Plasma metabolites in mice carrying WM47 melanoma xenografts: LCT-MCT ketogenic diet versus control diet

This comparison uses mice with established WM47 human melanoma xenografts fed either a control diet or a ketogenic diet of long-chain triglycerides supplemented with C8 and C10 medium-chain triglycerides. Medium-chain fats go straight to the liver and are quickly turned into ketone bodies. Plasma taken by cardiac puncture was measured with a targeted metabolite panel.

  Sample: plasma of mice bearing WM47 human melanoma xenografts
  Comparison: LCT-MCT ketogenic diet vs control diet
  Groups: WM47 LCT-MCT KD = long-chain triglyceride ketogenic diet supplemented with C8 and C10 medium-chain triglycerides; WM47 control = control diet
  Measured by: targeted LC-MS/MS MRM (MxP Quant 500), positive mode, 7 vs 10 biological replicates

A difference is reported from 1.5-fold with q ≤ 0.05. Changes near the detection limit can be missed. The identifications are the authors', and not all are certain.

Of 75 compounds compared, 7 were higher and 5 lower in “WM47 LCT-MCT KD” than in “WM47 control”.

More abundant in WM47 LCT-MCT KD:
  3-Aminobutyric acid  28x, 7/7 agree
  Taurocholic acid  5.6x, 6/7 agree
  Tauromuricholic acid  5.2x, 6/7 agree
  Taurochenodeoxycholic acid  4.4x, 7/7 agree
  Tetradecanedioic acid  1.9x, 7/7 agree
  Betaine  1.6x, 7/7 agree
  EPA  1.5x, 7/7 agree

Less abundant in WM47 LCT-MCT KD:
  p-Cresol sulfate  2.4x, 6/7 agree
  2-Aminoadipic acid  1.8x, 7/7 agree
  Trigonelline  1.8x, 6/7 agree
  Homoarginine  1.8x, 7/7 agree
  Valine  1.6x, 7/7 agree

3-Aminobutyric acid rises about 28-fold, taurine-conjugated bile acids rise 4- to 6-fold, and valine, homoarginine and 2-aminoadipic acid fall. Lower p-cresol sulfate, a gut-microbial product, and trigonelline, a plant-derived compound, are more likely to reflect the diets and their effect on gut microbes than the tumour.